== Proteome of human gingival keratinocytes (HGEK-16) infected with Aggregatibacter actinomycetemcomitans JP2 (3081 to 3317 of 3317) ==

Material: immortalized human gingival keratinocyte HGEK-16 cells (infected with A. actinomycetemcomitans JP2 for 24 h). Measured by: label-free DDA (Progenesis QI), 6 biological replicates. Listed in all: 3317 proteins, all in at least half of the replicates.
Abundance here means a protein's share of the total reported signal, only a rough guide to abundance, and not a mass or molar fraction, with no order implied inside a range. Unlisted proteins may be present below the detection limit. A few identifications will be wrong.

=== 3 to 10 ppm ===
DUF4198 domain-containing protein (ACT75_01070) from Aggregatibacter actinomycetemcomitans
UPF0234 protein ACT75_03625 (ACT75_03625) from Aggregatibacter actinomycetemcomitans
Thiamine ABC transporter substrate-binding protein (ACT75_09845) from Aggregatibacter actinomycetemcomitans
Methylmalonate-semialdehyde/malonate-semialdehyde dehydrogenase [acylating], mitochondrial (ALDH6A1)
AP-1 complex subunit sigma-1A (AP1S1)
Arginase-1 (ARG1)
Armadillo repeat-containing protein 6 (ARMC6)
ATP synthase subunit b (atpF) from Aggregatibacter actinomycetemcomitans
Bcl-2-like protein 12 (BCL2L12)
Adenylyl cyclase-associated protein 2 (CAP2)
Corneodesmosin (CDSN)
Cleavage and polyadenylation specificity factor subunit 4 (CPSF4)
ER membrane protein complex subunit 3 (EMC3)
Enoyl-[acyl-carrier-protein] reductase (fabI) from Aggregatibacter actinomycetemcomitans
Protein FAM83B (FAM83B)
Gamma-aminobutyric acid receptor-associated protein-like 2 (GABARAPL2/GABARAPL1)
G patch domain-containing protein 4 (GPATCH4)
Autonomous glycyl radical cofactor (grcA) from Aggregatibacter actinomycetemcomitans
HCLS1-associated protein X-1 (HAX1)
Hexokinase-2 (HK2)
[F-actin]-monooxygenase MICAL3 (MICAL3)
Nuclear factor NF-kappa-B p105 subunit (NFKB1)
Protein pelota homolog (PELO)
Peroxisomal membrane protein PEX13 (PEX13)
Polymeric immunoglobulin receptor (PIGR)
Phosphatidylinositol 5-phosphate 4-kinase type-2 beta (PIP4K2B)
DNA polymerase delta subunit 2 (POLD2)
RNA-binding protein 15 (RBM15)
Rapamycin-insensitive companion of mTOR (RICTOR)
E3 ubiquitin-protein ligase RNF126 (RNF126)
E3 ubiquitin-protein ligase BRE1B (RNF40)
Ribosomal RNA-processing protein 8 (RRP8)
Suprabasin (SBSN)
Protein translocase subunit SecA (secA) from Aggregatibacter actinomycetemcomitans
Metal cation symporter ZIP14 (SLC39A14)
Structural maintenance of chromosomes flexible hinge domain-containing protein 1 (SMCHD1)
STE20/SPS1-related proline-alanine-rich protein kinase (STK39)
Tax1-binding protein 1 (TAX1BP1)
tRNA (guanine(27)-N(2))-dimethyltransferase (TRMT1L)
Terminal uridylyltransferase 7 (TUT7)
Utrophin (UTRN) from Aggregatibacter actinomycetemcomitans

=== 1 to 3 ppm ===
Ferritin (ACT75_00060) from Aggregatibacter actinomycetemcomitans
Redoxin family protein (ACT75_01900) from Aggregatibacter actinomycetemcomitans
ABC transporter substrate-binding protein (ACT75_02640) from Aggregatibacter actinomycetemcomitans
Uridine phosphorylase (ACT75_03835) from Aggregatibacter actinomycetemcomitans
Rod shape-determining protein MreB (ACT75_04275) from Aggregatibacter actinomycetemcomitans
Iron ABC transporter substrate-binding protein (ACT75_05245) from Aggregatibacter actinomycetemcomitans
Thioredoxin reductase (ACT75_10240) from Aggregatibacter actinomycetemcomitans
PTS glucose transporter subunit IIA (ACT75_10675) from Aggregatibacter actinomycetemcomitans
Aminoacylase-1 (ACY1) from Homo sapiens
Uncharacterized protein (ADJ80_00455) from Aggregatibacter actinomycetemcomitans
Putrescine-binding periplasmic protein (ADJ80_02945) from Aggregatibacter actinomycetemcomitans
Purine nucleoside phosphoramidase (ADJ80_05095) from Aggregatibacter actinomycetemcomitans
Uncharacterized conserved protein (ADJ80_06795) from Aggregatibacter actinomycetemcomitans
Ferritin (ADJ80_08035) from Aggregatibacter actinomycetemcomitans
2-hydroxy-6-oxo-6-phenylhexa-2,4-dienoate hydrolase (ADJ80_09165) from Aggregatibacter actinomycetemcomitans
Protease (ADJ80_09645) from Aggregatibacter actinomycetemcomitans
Sugar ABC transporter substrate-binding protein (ADJ80_10255) from Aggregatibacter actinomycetemcomitans
Bifunctional protein PutA (ADJ80_10415) from Aggregatibacter actinomycetemcomitans
Ankyrin-3 (ANK3) from Homo sapiens
Asparagine--tRNA ligase (asnS) from Aggregatibacter actinomycetemcomitans
ATPase family AAA domain-containing protein 3C (ATAD3C) from Homo sapiens
Zinc-alpha-2-glycoprotein (AZGP1) from Homo sapiens
Tyrosine-protein kinase BAZ1B (BAZ1B) from Homo sapiens
Ester hydrolase C11orf54 (C11orf54) from Homo sapiens
Cullin-associated NEDD8-dissociated protein 2 (CAND2) from Homo sapiens
F-actin-uncapping protein LRRC16A (CARMIL1) from Homo sapiens
Cystathionine beta-synthase (CBS) from Homo sapiens
Thyroid transcription factor 1-associated protein 26 (CCDC59) from Homo sapiens
Coiled-coil domain-containing protein 86 (CCDC86) from Homo sapiens
Cyclin-D1-binding protein 1 (CCNDBP1/MYH15) from Homo sapiens
Parafibromin (CDC73) from Homo sapiens
Chromosome transmission fidelity protein 18 homolog (CHTF18) from Homo sapiens
ATP-dependent Clp protease ATP-binding subunit ClpX (clpX) from Aggregatibacter actinomycetemcomitans
Collagen type IV alpha-3-binding protein (COL4A3BP) from Homo sapiens
Coronin-2A (CORO2A) from Homo sapiens
Dystroglycan 1 (DAG1) from Homo sapiens
Probable ATP-dependent RNA helicase DDX58 (DDX58) from Homo sapiens
Protein diaphanous homolog 3 (DIAPH3) from Homo sapiens
RNA polymerase-binding transcription factor DksA (dksA) from Aggregatibacter actinomycetemcomitans
Distal membrane-arm assembly complex protein 2 (DMAC2) from Homo sapiens
Etoposide-induced protein 2.4 homolog (EI24) from Homo sapiens
ESF1 homolog (ESF1) from Homo sapiens
FYVE, RhoGEF and PH domain-containing protein 4 (FGD4) from Homo sapiens
Filaggrin (FLG) from Homo sapiens
Formin-binding protein 1-like (FNBP1L) from Homo sapiens
Ribosome-recycling factor (frr) from Aggregatibacter actinomycetemcomitans
Fumarate hydratase class II (fumC) from Aggregatibacter actinomycetemcomitans
Golgi-specific brefeldin A-resistance guanine nucleotide exchange factor 1 (GBF1) from Homo sapiens
ADP-ribosylation factor-binding protein GGA3 (GGA3) from Homo sapiens
Serine hydroxymethyltransferase (glyA) from Aggregatibacter actinomycetemcomitans
GPALPP motifs-containing protein 1 (GPALPP1) from Homo sapiens
Secreted protein hcp (hcpA) from Aggregatibacter actinomycetemcomitans
Chaperone protein HtpG (htpG) from Aggregatibacter actinomycetemcomitans
Integration host factor subunit alpha (ihfA) from Aggregatibacter actinomycetemcomitans
Integration host factor subunit beta (ihfB) from Aggregatibacter actinomycetemcomitans
Ketol-acid reductoisomerase (NADP(+)) (ilvC) from Aggregatibacter actinomycetemcomitans
Protein ITPRID2 (ITPRID2) from Homo sapiens
Involucrin (IVL) from Homo sapiens
Immunoglobulin J chain (JCHAIN) from Homo sapiens
Uncharacterized protein KIAA1671 (KIAA1671) from Homo sapiens
Kinesin-like protein KIF1C (KIF1C) from Homo sapiens
Keratin, type II cytoskeletal 78 (KRT78) from Homo sapiens
DNA ligase 1 (LIG1) from Homo sapiens
LIM domain only protein 7 (LMO7) from Homo sapiens
Uncharacterized protein (M0R1B8) from Homo sapiens
Protein max (MAX) from Homo sapiens
Mitotic interactor and substrate of PLK1 (MISP) from Homo sapiens
Large ribosomal subunit protein mL39 (MRPL39) from Homo sapiens
Large ribosomal subunit protein mL51 (MRPL51) from Homo sapiens
28S ribosomal protein S28, mitochondrial (MRPS28) from Homo sapiens
N-alpha-acetyltransferase 25, NatB auxiliary subunit (NAA25) from Homo sapiens
Nuclear distribution protein nudE homolog 1 (NDE1) from Homo sapiens
NADH dehydrogenase [ubiquinone] 1 alpha subcomplex subunit 7 (NDUFA7) from Homo sapiens
Transcription termination/antitermination protein NusA (nusA) from Aggregatibacter actinomycetemcomitans
Nucleolar and spindle-associated protein 1 (NUSAP1) from Homo sapiens
Oxysterol-binding protein-related protein 9 (OSBPL9) from Homo sapiens
OTU domain-containing protein 7A (OTUD7A/OTUD7B) from Homo sapiens
Phosphofurin acidic cluster sorting protein 1 (PACS1) from Homo sapiens
Protein mono-ADP-ribosyltransferase PARP4 (PARP4) from Homo sapiens
Pyridoxal kinase PdxY (pdxY) from Aggregatibacter actinomycetemcomitans
Proline-, glutamic acid- and leucine-rich protein 1 (PELP1) from Homo sapiens
Glucose-6-phosphate isomerase (pgi) from Aggregatibacter actinomycetemcomitans
Plexin-A2 (PLXNA2) from Homo sapiens
Polyribonucleotide nucleotidyltransferase (pnp) from Aggregatibacter actinomycetemcomitans
Mitochondrial ribonuclease P catalytic subunit (PRORP) from Homo sapiens
Protein-tyrosine kinase 2-beta (PTK2B) from Homo sapiens
Ras-related protein Rab-12 (RAB12) from Homo sapiens
Ras-related C3 botulinum toxin substrate 2 (RAC2) from Homo sapiens
RNA-binding protein 34 (RBM34) from Homo sapiens
ADP-L-glycero-D-manno-heptose-6-epimerase (rfaD) from Aggregatibacter actinomycetemcomitans
Replication factor C subunit 1 (RFC1) from Homo sapiens
6,7-dimethyl-8-ribityllumazine synthase (ribH) from Aggregatibacter actinomycetemcomitans
RILP-like protein 1 (RILPL1) from Homo sapiens
Ribosomal oxygenase 1 (RIOX1) from Homo sapiens
30S ribosomal protein S1 (RO04_02570) from Aggregatibacter actinomycetemcomitans
50S ribosomal protein L4 (rplD) from Aggregatibacter actinomycetemcomitans
30S ribosomal protein S14 (rpsN) from Aggregatibacter actinomycetemcomitans
Retrotransposon Gag-like protein 9 (RTL9/PLEC) from Homo sapiens
Gamma-glutamyltransferase (SC1083_1037) from Aggregatibacter actinomycetemcomitans
Putrescine-binding periplasmic protein (SC1083_1513) from Aggregatibacter actinomycetemcomitans
Antibiotic biosynthesis monooxygenase (SCC1398_0201920) from Aggregatibacter actinomycetemcomitans
Partition protein (SCC1398_0202140) from Aggregatibacter actinomycetemcomitans
Phosphoenolpyruvate-protein phosphotransferase (SCC1398_0207740) from Aggregatibacter actinomycetemcomitans
Splicing regulator SDE2 (SDE2) from Homo sapiens
Semenogelin-2 (SEMG2) from Homo sapiens
Serpin B9 (SERPINB9) from Homo sapiens
Splicing factor 3A subunit 2 (SF3A2) from Homo sapiens
Paired amphipathic helix protein Sin3a (SIN3A) from Homo sapiens
Mitochondrial dicarboxylate carrier (SLC25A10) from Homo sapiens
Y+L amino acid transporter 2 (SLC7A6) from Homo sapiens
Striatin-4 (STRN4) from Homo sapiens
Surfeit locus protein 6 (SURF6) from Homo sapiens
Transforming acidic coiled-coil-containing protein 2 (TACC2) from Homo sapiens
Translational activator of cytochrome c oxidase 1 (TACO1) from Homo sapiens
Transaldolase (tal) from Aggregatibacter actinomycetemcomitans
Protein TANC1 (TANC1) from Homo sapiens
RISC-loading complex subunit TARBP2 (TARBP2) from Homo sapiens
TBC1 domain family member 10B (TBC1D10B) from Homo sapiens
Telomeric repeat-binding factor 2-interacting protein 1 (TERF2IP) from Homo sapiens
Protein-glutamine gamma-glutamyltransferase K (TGM1) from Homo sapiens
Trigger factor (tig) from Aggregatibacter actinomycetemcomitans
Tumor necrosis factor receptor type 1-associated DEATH domain protein (TRADD) from Homo sapiens
Gamma-tubulin complex component 2 (TUBGCP2) from Homo sapiens
U3 small nucleolar RNA-associated protein 14 homolog A (UTP14A) from Homo sapiens
Vacuolar protein sorting-associated protein 33A (VPS33A) from Homo sapiens
WW domain-binding protein 11 (WBP11) from Homo sapiens
Zinc finger MYM-type protein 2 (ZMYM2) from Homo sapiens

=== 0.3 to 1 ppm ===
Acetyltransferase component of pyruvate dehydrogenase complex (aceF) from Aggregatibacter actinomycetemcomitans
DUF1043 domain-containing protein (ACT75_01775) from Aggregatibacter actinomycetemcomitans
DUF7689 domain-containing protein (ACT75_01945) from Aggregatibacter actinomycetemcomitans
Uncharacterized protein (ACT75_03515) from Aggregatibacter actinomycetemcomitans
Fructose-bisphosphate aldolase (ACT75_04410) from Aggregatibacter actinomycetemcomitans
Universal stress protein (ACT75_05105) from Aggregatibacter actinomycetemcomitans
Metallophosphatase (ACT75_06485) from Aggregatibacter actinomycetemcomitans
Poly-beta-1,6-N-acetyl-D-glucosamine N-deacetylase PgaB (ACT75_07520) from Aggregatibacter actinomycetemcomitans
Thiol:disulfide interchange protein (ACT75_08345) from Aggregatibacter actinomycetemcomitans
DUF413 family protein (ACT75_08350) from Aggregatibacter actinomycetemcomitans
Alpha-D-phosphohexomutase (ACT75_08510) from Aggregatibacter actinomycetemcomitans
Excinuclease ABC subunit A (ACT75_09455) from Aggregatibacter actinomycetemcomitans
Glycine zipper 2TM domain-containing protein (ACT75_10335) from Aggregatibacter actinomycetemcomitans
6-phosphogluconate dehydrogenase, decarboxylating (ADJ80_03085) from Aggregatibacter actinomycetemcomitans
Superoxide dismutase (ADJ80_04820) from Aggregatibacter actinomycetemcomitans
UPF0319 protein ADJ80_06530 (ADJ80_06530) from Aggregatibacter actinomycetemcomitans
Malate oxidoreductase (ADJ80_09235) from Aggregatibacter actinomycetemcomitans
Ankyrin-2 (ANK2) from Homo sapiens
ATP synthase subunit alpha (atpA) from Aggregatibacter actinomycetemcomitans
ATP synthase subunit beta (atpD) from Aggregatibacter actinomycetemcomitans
Outer membrane protein assembly factor BamA (bamA) from Aggregatibacter actinomycetemcomitans
Protocadherin Fat 2 (FAT2) from Homo sapiens
ARF GTPase-activating protein GIT1 (GIT1) from Homo sapiens
Phosphoglucosamine mutase (glmM) from Aggregatibacter actinomycetemcomitans
Golgin subfamily A member 5 (GOLGA5) from Homo sapiens
Inosine-5'-monophosphate dehydrogenase (guaB) from Aggregatibacter actinomycetemcomitans
Histidine--tRNA ligase, mitochondrial (HARS2) from Homo sapiens
RNA-binding protein Hfq (hfq) from Aggregatibacter actinomycetemcomitans
Translation initiation factor IF-2 (infB) from Aggregatibacter actinomycetemcomitans
Keratin, type II cytoskeletal 80 (KRT80) from Homo sapiens
Lipoprotein (metQ) from Aggregatibacter actinomycetemcomitans
5'(3')-deoxyribonucleotidase, cytosolic type (NT5C) from Homo sapiens
PHD finger protein 6 (PHF6) from Homo sapiens
Inorganic pyrophosphatase (ppa) from Aggregatibacter actinomycetemcomitans
Probable RNA-binding protein 19 (RBM19) from Homo sapiens
50S ribosomal protein L29 (rpmC) from Aggregatibacter actinomycetemcomitans
Ribosomal RNA-processing protein 7 homolog A (RRP7A) from Homo sapiens
Nucleoid-associated protein SC1083_1179 (SC1083_1179) from Aggregatibacter actinomycetemcomitans
Transketolase (SCC1398_0203345) from Aggregatibacter actinomycetemcomitans
Competence protein ComEA (SCC1398_0204005) from Aggregatibacter actinomycetemcomitans
Glutathione S-transferase (SCC1398_0206815) from Aggregatibacter actinomycetemcomitans
Oligopeptidase A (SCC1398_0207750) from Aggregatibacter actinomycetemcomitans
Inositol-1-monophosphatase (SCC1398_0209030) from Aggregatibacter actinomycetemcomitans
Thioredoxin (trxA) from Aggregatibacter actinomycetemcomitans

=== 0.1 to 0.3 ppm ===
Pyruvate dehydrogenase E1 component (aceE)
NADH dehydrogenase (ACT75_01850)
Alpha/beta hydrolase (ACT75_04995)
Porin family protein (ACT75_06745)
Sugar ABC transporter substrate-binding protein (ACT75_07820)
ATP synthase subunit delta (atpH)
ABC transporter, periplasmic substrate-bindingprotein, putative (CF65_02219)
Cysteine synthase (cysK)
ATP-dependent protease ATPase subunit HslU (hslU)
Penicillin-binding protein activator LpoA (lpoA)
5-methyltetrahydropteroyltriglutamate--homocysteine methyltransferase (metE)
Myosin light chain 1/3, skeletal muscle isoform (MYL1) from Homo sapiens
DNA polymerase delta catalytic subunit (POLD1) from Homo sapiens
UPF0265 protein RO04_07210 (RO04_07210)

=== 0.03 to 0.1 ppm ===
Uncharacterized protein (ACT75_04565)
UPF0250 protein ACT75_05910 (ACT75_05910)
Iron(III) ABC transporter, periplasmic bindingprotein, putative (CF65_01827)
2,3,4,5-tetrahydropyridine-2,6-dicarboxylate N-succinyltransferase (dapD)
S-ribosylhomocysteine lyase (luxS)
UDP-N-acetylglucosamine 1-carboxyvinyltransferase (murA)
Phosphatidylserine decarboxylase proenzyme (psd)
DNA-directed RNA polymerase subunit omega (rpoZ)
Protein S100-A7A (S100A7A) from Homo sapiens
Glutaredoxin (SCC1398_0208945)

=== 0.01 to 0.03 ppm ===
Ribose-5-phosphate isomerase A (rpiA)